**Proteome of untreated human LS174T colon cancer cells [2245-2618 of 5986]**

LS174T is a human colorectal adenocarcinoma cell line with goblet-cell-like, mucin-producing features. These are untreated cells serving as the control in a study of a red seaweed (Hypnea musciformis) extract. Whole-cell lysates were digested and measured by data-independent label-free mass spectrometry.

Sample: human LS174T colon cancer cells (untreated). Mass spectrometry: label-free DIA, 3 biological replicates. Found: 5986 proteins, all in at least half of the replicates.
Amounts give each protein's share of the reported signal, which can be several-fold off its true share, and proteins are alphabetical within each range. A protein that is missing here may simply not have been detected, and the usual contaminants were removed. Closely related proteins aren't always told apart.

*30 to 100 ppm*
- AAAS Aladin
- AAMP Angio-associated migratory cell protein
- AARS2 Alanine--tRNA ligase, mitochondrial
- AARSD1 Alanyl-tRNA editing protein Aarsd1
- ABI1 Abl interactor 1
- ACBD5 Acyl-CoA-binding domain-containing protein 5
- ADAM10 Disintegrin and metalloproteinase domain-containing protein 10
- ADD1 Alpha-adducin
- ADISSP Adipose-secreted signaling protein
- ADNP Activity-dependent neuroprotector homeobox protein
- ADPRS ADP-ribosylhydrolase ARH3
- AGFG1 Arf-GAP domain and FG repeat-containing protein 1
- AKAP1 A-kinase anchor protein 1, mitochondrial
- AKAP8L A-kinase anchor protein 8-like
- ALG1 Chitobiosyldiphosphodolichol beta-mannosyltransferase
- AMACR Alpha-methylacyl-CoA racemase
- AP1G1 AP-1 complex subunit gamma-1
- ARG2 Arginase-2, mitochondrial
- ARHGEF2 Rho guanine nucleotide exchange factor 2
- ARMC1 Armadillo repeat-containing protein 1
- ARPP19 cAMP-regulated phosphoprotein 19
- ATG3 Ubiquitin-like-conjugating enzyme ATG3
- ATL2 Atlastin-2
- ATP2B1 Plasma membrane calcium-transporting ATPase 1
- ATP6V1H V-type proton ATPase subunit H
- ATPAF1 ATP synthase mitochondrial F1 complex assembly factor 1
- ATXN2 Ataxin-2
- BABAM2 BRISC and BRCA1-A complex member 2
- BAZ1B Tyrosine-protein kinase BAZ1B
- BCAT2 Branched-chain-amino-acid aminotransferase, mitochondrial
- BCKDHA 2-oxoisovalerate dehydrogenase subunit alpha, mitochondrial
- BOD1L1 Biorientation of chromosomes in cell division protein 1-like 1
- BUD23 18S rRNA (guanine-N(7))-methyltransferase
- C8orf33 UPF0488 protein C8orf33
- C8orf82 UPF0598 protein C8orf82
- C9orf78 Splicing factor C9orf78
- CAB39 Calcium-binding protein 39
- CAMSAP3 Calmodulin-regulated spectrin-associated protein 3
- CAPNS1 Calpain small subunit 1
- CASK Peripheral plasma membrane protein CASK
- CASP2 Caspase-2
- CASP3 Caspase-3
- CCDC22 Coiled-coil domain-containing protein 22
- CCNK Cyclin-K
- CCS Copper chaperone for superoxide dismutase
- CD2AP CD2-associated protein
- CD2BP2 CD2 antigen cytoplasmic tail-binding protein 2
- CDCP1 CUB domain-containing protein 1
- CDK5RAP1 Mitochondrial tRNA methylthiotransferase CDK5RAP1
- CDK6 Cyclin-dependent kinase 6
- CEMIP2 Cell surface hyaluronidase CEMIP2
- CFDP1 Craniofacial development protein 1
- CHURC1 Protein Churchill
- CKB Creatine kinase B-type
- CLTA Clathrin light chain A
- COA6 Cytochrome c oxidase assembly factor 6 homolog
- COA7 Cytochrome c oxidase assembly factor 7
- COPS7B COP9 signalosome complex subunit 7b
- COX15 Heme A synthase COX15
- CRAT Carnitine O-acetyltransferase
- CRK Adapter molecule crk
- CRNKL1 Crooked neck-like protein 1
- CSTF2/CSTF2T Cleavage stimulation factor subunit 2
- CTNNA2/CTNNA1 Catenin alpha-2
- CUL1 Cullin-1
- CWC15 Spliceosome-associated protein CWC15 homolog
- CYB5A Cytochrome b5
- CYFIP1 Cytoplasmic FMR1-interacting protein 1
- DBN1 Drebrin
- DCAF13 DDB1- and CUL4-associated factor 13
- DCDC2 Doublecortin domain-containing protein 2
- DCTD Deoxycytidylate deaminase
- DDI2 Protein DDI1 homolog 2
- DDX27 Probable ATP-dependent RNA helicase DDX27
- DDX47 Probable ATP-dependent RNA helicase DDX47
- DDX51 ATP-dependent RNA helicase DDX51
- DERA Deoxyribose-phosphate aldolase
- DERL1 Derlin-1
- DGAT1 Diacylglycerol O-acyltransferase 1
- DHRS7 Dehydrogenase/reductase SDR family member 7
- DHX16 Pre-mRNA-splicing factor ATP-dependent RNA helicase DHX16
- DIMT1 Dimethyladenosine transferase
- DLG1 Disks large homolog 1
- DNAJB4 DnaJ homolog subfamily B member 4
- DPF2 Zinc finger protein ubi-d4
- DUSP23 Dual specificity protein phosphatase 23
- EGFR Epidermal growth factor receptor
- EHD4 EH domain-containing protein 4
- EI24 Etoposide-induced protein 2.4 homolog
- EIF2B1 Translation initiation factor eIF2B subunit alpha
- EXOC4 Exocyst complex component 4
- EXOSC5 Exosome complex component RRP46
- EXOSC9 Exosome complex component RRP45
- FAM169A Soluble lamin-associated protein of 75 kDa
- FAM186B Protein FAM186B
- FBXO7 F-box only protein 7
- FHIT Bis(5'-adenosyl)-triphosphatase
- FN3KRP Ketosamine-3-kinase
- FNDC3A Fibronectin type-III domain-containing protein 3A
- FTH1 Ferritin heavy chain
- GABPA GA-binding protein alpha chain
- GAK Cyclin-G-associated kinase
- GATAD2B Transcriptional repressor p66-beta
- GATD1 Glutamine amidotransferase-like class 1 domain-containing protein 1
- GBE1 1,4-alpha-glucan-branching enzyme
- GEMIN5 Gem-associated protein 5
- GIPC2 PDZ domain-containing protein GIPC2
- GK Glycerol kinase
- GLRX5 Glutaredoxin-related protein 5, mitochondrial
- GNG12 Guanine nucleotide-binding protein G(I)/G(S)/G(O) subunit gamma-12
- GPAA1 GPI-anchor transamidase component GPAA1
- GPC1 Glypican-1
- GPX1 Glutathione peroxidase 1
- GRIPAP1 GRIP1-associated protein 1
- GSK3A Glycogen synthase kinase-3 alpha
- GTF3C3 General transcription factor 3C polypeptide 3
- GTF3C4 General transcription factor 3C polypeptide 4
- HAGH Hydroxyacylglutathione hydrolase, mitochondrial
- HBS1L HBS1-like protein
- HECTD1 E3 ubiquitin-protein ligase HECTD1
- HELLS Lymphoid-specific helicase
- HEXA Beta-hexosaminidase subunit alpha
- HEXIM1 Protein HEXIM1
- HNMT Histamine N-methyltransferase
- HPS3 BLOC-2 complex member HPS3
- HRAS GTPase HRas
- HSPA14 Heat shock 70 kDa protein 14
- HTRA2 Serine protease HTRA2, mitochondrial
- IDH3G Isocitrate dehydrogenase [NAD] subunit gamma, mitochondrial
- IFT27 Intraflagellar transport protein 27 homolog
- IGF2R Cation-independent mannose-6-phosphate receptor
- ILKAP Integrin-linked kinase-associated serine/threonine phosphatase 2C
- INTS1 Integrator complex subunit 1
- INTS8 Integrator complex subunit 8
- IPO8 Importin-8
- IREB2 Iron-responsive element-binding protein 2
- ISY1 Pre-mRNA-splicing factor ISY1 homolog
- ISYNA1 Inositol-3-phosphate synthase 1
- ITGA2 Integrin alpha-2
- KDM3B Lysine-specific demethylase 3B
- KIF2A Kinesin-like protein KIF2A
- KRAS GTPase KRas
- L2HGDH L-2-hydroxyglutarate dehydrogenase, mitochondrial
- LACTB2 Endoribonuclease LACTB2
- LAMP2 Lysosome-associated membrane glycoprotein 2
- LARP4 La-related protein 4
- LARS2 Leucine--tRNA ligase, mitochondrial
- LGALS8 Galectin-8
- LIG3 DNA ligase 3
- LRRC40 Leucine-rich repeat-containing protein 40
- LRRC8E Volume-regulated anion channel subunit LRRC8E
- LSM1 U6 snRNA-associated Sm-like protein LSm1
- LUC7L Putative RNA-binding protein Luc7-like 1
- LYRM7 Complex III assembly factor LYRM7
- LZTFL1 Leucine zipper transcription factor-like protein 1
- MACF1 Microtubule-actin cross-linking factor 1, isoforms 1/2/3/4/5
- MAN1A1 Mannosyl-oligosaccharide 1,2-alpha-mannosidase IA
- MAP2K1 Dual specificity mitogen-activated protein kinase kinase 1
- MAP2K7 Dual specificity mitogen-activated protein kinase kinase 7
- MAP4K4 Mitogen-activated protein kinase kinase kinase kinase 4
- MAVS Mitochondrial antiviral-signaling protein
- MDC1 Mediator of DNA damage checkpoint protein 1
- MDN1 Midasin
- MIA3 Transport and Golgi organization protein 1 homolog
- MLF2 Myeloid leukemia factor 2
- MME Neprilysin
- MRGBP MRG/MORF4L-binding protein
- MRPL1 Large ribosomal subunit protein uL1m
- MRPL21 Large ribosomal subunit protein bL21m
- MRPL23 Large ribosomal subunit protein uL23m
- MRPL3 Large ribosomal subunit protein uL3m
- MRPL35 Large ribosomal subunit protein bL35m
- MRPL4 Large ribosomal subunit protein uL4m
- MRPL46 Large ribosomal subunit protein mL46
- MRPL47 Large ribosomal subunit protein uL29m
- MRPS18A Large ribosomal subunit protein mL66
- MRPS23 Small ribosomal subunit protein mS23
- MRPS30 Large ribosomal subunit protein mL65
- MRPS31 Small ribosomal subunit protein mS31
- MSN Moesin
- MT-CYB Cytochrome b
- MTCH1 Mitochondrial carrier homolog 1
- MYO1D Unconventional myosin-Id
- MYORG Myogenesis-regulating glycosidase
- NAA25 N-alpha-acetyltransferase 25, NatB auxiliary subunit
- NADK2 NAD kinase 2, mitochondrial
- NCLN BOS complex subunit NCLN
- NDUFA12 NADH dehydrogenase [ubiquinone] 1 alpha subcomplex subunit 12
- NDUFB11 NADH dehydrogenase [ubiquinone] 1 beta subcomplex subunit 11, mitochondrial
- NDUFB7 NADH dehydrogenase [ubiquinone] 1 beta subcomplex subunit 7
- NDUFS1 NADH-ubiquinone oxidoreductase 75 kDa subunit, mitochondrial
- NEDD4L E3 ubiquitin-protein ligase NEDD4-like
- NELFA Negative elongation factor A
- NF1 Neurofibromin
- NHP2 H/ACA ribonucleoprotein complex subunit 2
- NOL7 U3 small nucleolar RNA-associated protein NOL7
- NOL9 Polynucleotide 5'-hydroxyl-kinase NOL9
- NOSIP Nitric oxide synthase-interacting protein
- NPLOC4 Nuclear protein localization protein 4 homolog
- NRM Nurim
- NSUN5 28S rRNA (cytosine-C(5))-methyltransferase
- NT5DC2 5'-nucleotidase domain-containing protein 2
- NUFIP2 FMR1-interacting protein NUFIP2
- NUP37 Nucleoporin Nup37
- NXF1 Nuclear RNA export factor 1
- OGFOD1 Prolyl 3-hydroxylase OGFOD1
- OGFR Opioid growth factor receptor
- OSTC Oligosaccharyltransferase complex subunit OSTC
- PARD3 Partitioning defective 3 homolog
- PARP4 Protein mono-ADP-ribosyltransferase PARP4
- PARVA Alpha-parvin
- PATL1 Protein PAT1 homolog 1
- PAWR PRKC apoptosis WT1 regulator protein
- PAXX Protein PAXX
- PBDC1 Protein PBDC1
- PCID2 PCI domain-containing protein 2
- PCYT1A Choline-phosphate cytidylyltransferase A
- PDIA5 Protein disulfide-isomerase A5
- PDLIM7 PDZ and LIM domain protein 7
- PDS5A Sister chromatid cohesion protein PDS5 homolog A
- PDXDC1 Pyridoxal-dependent decarboxylase domain-containing protein 1
- PEX14 Peroxisomal membrane protein PEX14
- PHF6 PHD finger protein 6
- PIGR Polymeric immunoglobulin receptor
- PIGS GPI-anchor transamidase component PIGS
- PIGU GPI-anchor transamidase component PIGU
- PISD Phosphatidylserine decarboxylase proenzyme, mitochondrial
- PITHD1 PITH domain-containing protein 1
- PITRM1 Presequence protease, mitochondrial
- PLGRKT Plasminogen receptor (KT)
- PLOD1 Procollagen-lysine,2-oxoglutarate 5-dioxygenase 1
- POFUT1 GDP-fucose protein O-fucosyltransferase 1
- POLA1 DNA polymerase alpha catalytic subunit
- POLR1E DNA-directed RNA polymerase I subunit RPA49
- PPAN Suppressor of SWI4 1 homolog
- PPIL4 Peptidyl-prolyl cis-trans isomerase-like 4
- PPP1R2 Protein phosphatase inhibitor 2
- PPP1R8 Nuclear inhibitor of protein phosphatase 1
- PPP4R3A Serine/threonine-protein phosphatase 4 regulatory subunit 3A
- PPP6R3 Serine/threonine-protein phosphatase 6 regulatory subunit 3
- PRKCI Protein kinase C iota type
- PRP4K Serine/threonine-protein kinase PRP4 homolog
- PRPF3 U4/U6 small nuclear ribonucleoprotein Prp3
- PRPF4 U4/U6 small nuclear ribonucleoprotein Prp4
- PRPS1 Ribose-phosphate pyrophosphokinase 1
- PRPSAP1 Phosphoribosyl pyrophosphate synthase-associated protein 1
- PRRC2B Protein PRRC2B
- PSMB8 Proteasome subunit beta type-8
- PSMD10 26S proteasome non-ATPase regulatory subunit 10
- PTGR2 Prostaglandin reductase 2
- PTGR3 Prostaglandin reductase 3
- PTRHD1 Putative peptidyl-tRNA hydrolase PTRHD1
- PURB Transcriptional regulator protein Pur-beta
- RAB11B Ras-related protein Rab-11B
- RAB32 Ras-related protein Rab-32
- RAB3D Ras-related protein Rab-3D
- RAB8A Ras-related protein Rab-8A
- RABGGTB Geranylgeranyl transferase type-2 subunit beta
- RANBP9 Ran-binding protein 9
- RAP1GDS1 Rap1 GTPase-GDP dissociation stimulator 1
- RBM12B RNA-binding protein 12B
- RBX1 E3 ubiquitin-protein ligase RBX1
- RCL1 RNA 3'-terminal phosphate cyclase-like protein
- RCN2 Reticulocalbin-2
- RDX Radixin
- RELA Transcription factor p65
- RETSAT All-trans-retinol 13,14-reductase
- RFC4 Replication factor C subunit 4
- RHEB GTP-binding protein Rheb
- RHOT2 Mitochondrial Rho GTPase 2
- RIF1 Telomere-associated protein RIF1
- RPP14 Ribonuclease P protein subunit p14
- RPP30 Ribonuclease P protein subunit p30
- RPS19BP1 Active regulator of SIRT1
- RTF1 RNA polymerase-associated protein RTF1 homolog
- RTKN Rhotekin
- SAAL1 Protein SAAL1
- SACM1L Phosphatidylinositol-3-phosphatase SAC1
- SAMHD1 Deoxynucleoside triphosphate triphosphohydrolase SAMHD1
- SCAMP2 Secretory carrier-associated membrane protein 2
- SCO1 Protein SCO1 homolog, mitochondrial
- SCO2 Protein SCO2 homolog, mitochondrial
- SCRIB Protein scribble homolog
- SCRN1 Secernin-1
- SCRN2 Secernin-2
- SDF2 Stromal cell-derived factor 2
- SEC16A Protein transport protein Sec16A
- SF3B4 Splicing factor 3B subunit 4
- SF3B5 Splicing factor 3B subunit 5
- SHTN1 Shootin-1
- SLC11A2 Natural resistance-associated macrophage protein 2
- SLC16A1 Monocarboxylate transporter 1
- SLC29A1 Equilibrative nucleoside transporter 1
- SLC44A2 Choline transporter-like protein 2
- SLTM SAFB-like transcription modulator
- SLX9 Ribosome biogenesis protein SLX9 homolog
- SMAD1/SMAD5 Mothers against decapentaplegic homolog 1
- SMARCD2 SWI/SNF-related matrix-associated actin-dependent regulator of chromatin subfamily D member 2
- SNRPF Small nuclear ribonucleoprotein F
- SNX3 Sorting nexin-3
- SOX9 Transcription factor SOX-9
- SPAG9 C-Jun-amino-terminal kinase-interacting protein 4
- SRP19 Signal recognition particle 19 kDa protein
- SSU72 RNA polymerase II subunit A C-terminal domain phosphatase SSU72
- STAM Signal transducing adapter molecule 1
- STAMBP STAM-binding protein
- STARD10 START domain-containing protein 10
- STAT3 Signal transducer and activator of transcription 3
- STK11IP Serine/threonine-protein kinase 11-interacting protein
- STK26 Serine/threonine-protein kinase 26
- STX10 Syntaxin-10
- STX12 Syntaxin-12
- STX3 Syntaxin-3
- STX4 Syntaxin-4
- STX5 Syntaxin-5
- SUMO1 Small ubiquitin-related modifier 1
- SUMO1P1/SUMO1 Small ubiquitin-related modifier 5
- SURF1 Surfeit locus protein 1
- SURF6 Surfeit locus protein 6
- TARS3/TARS1 Threonine--tRNA ligase 2, cytoplasmic
- TBC1D15 TBC1 domain family member 15
- TBC1D24 TBC1 domain family member 24
- TBC1D4 TBC1 domain family member 4
- TDRKH Tudor and KH domain-containing protein
- TERF2 Telomeric repeat-binding factor 2
- TERF2IP Telomeric repeat-binding factor 2-interacting protein 1
- THEM6 Protein THEM6
- THOC5 THO complex subunit 5
- THOC6 THO complex subunit 6
- TIMM21 Mitochondrial import inner membrane translocase subunit Tim21
- TIMP1 Metalloproteinase inhibitor 1
- TM9SF4 Transmembrane 9 superfamily member 4
- TMED4 Transmembrane emp24 domain-containing protein 4
- TMPO Lamina-associated polypeptide 2, isoform alpha
- TP53BP1 TP53-binding protein 1
- TPRKB EKC/KEOPS complex subunit TPRKB
- TRAF2 TNF receptor-associated factor 2
- TRAM1 Translocating chain-associated membrane protein 1
- TRIM26 Tripartite motif-containing protein 26
- TRIP10 Cdc42-interacting protein 4
- TRIP13 Pachytene checkpoint protein 2 homolog
- TRIR Telomerase RNA component interacting RNase
- TSEN15 tRNA-splicing endonuclease subunit Sen15
- TSG101 Tumor susceptibility gene 101 protein
- TST Thiosulfate sulfurtransferase
- TUBB3 Tubulin beta-3 chain
- TUBGCP3 Gamma-tubulin complex component 3
- TXNRD2 Thioredoxin reductase 2, mitochondrial
- UBA3 NEDD8-activating enzyme E1 catalytic subunit
- UBA5 Ubiquitin-like modifier-activating enzyme 5
- UBE2T Ubiquitin-conjugating enzyme E2 T
- UBE3A Ubiquitin-protein ligase E3A
- UFL1 E3 UFM1-protein ligase 1
- UGT8 2-hydroxyacylsphingosine 1-beta-galactosyltransferase
- UQCC2 Ubiquinol-cytochrome c reductase complex assembly factor 2
- USP48 Ubiquitin carboxyl-terminal hydrolase 48
- USP9X Ubiquitin carboxyl-terminal hydrolase 9X
- UTP11 Probable U3 small nucleolar RNA-associated protein 11
- UTP20 Small subunit processome component 20 homolog
- VAC14 Protein VAC14 homolog
- VPS11 Vacuolar protein sorting-associated protein 11 homolog
- VPS4A Vacuolar protein sorting-associated protein 4A
- VRK1 Serine/threonine-protein kinase VRK1
- WASF2 Actin-binding protein WASF2
- WDR76 WD repeat-containing protein 76
- WIZ Protein Wiz
- XAB2 Pre-mRNA-splicing factor SYF1
- YIF1A Protein YIF1A
- YLPM1 YLP motif-containing protein 1
- YRDC Threonylcarbamoyl-AMP synthase
- YTHDC1 YTH domain-containing protein 1
- ZC3H14 Zinc finger CCCH domain-containing protein 14
- ZNF622 Cytoplasmic 60S subunit biogenesis factor ZNF622
- ZW10 Centromere/kinetochore protein zw10 homolog